== Os01g0771400 ubiquitinyl hydrolase 1 in Oryza sativa ==

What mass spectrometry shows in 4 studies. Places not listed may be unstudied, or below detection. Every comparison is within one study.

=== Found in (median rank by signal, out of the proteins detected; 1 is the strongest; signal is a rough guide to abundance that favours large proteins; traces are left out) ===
- seedling — no. 1700 of 4200 (1 study)
- shoot (Oryza sativa with Rhizoctonia solani) — no. 2000 of 4300 (1 study)
- shoot — no. 2000 of 4300 (1 study)
- leaf — no. 2700 of 6800 (2 studies, 1500 to 3900)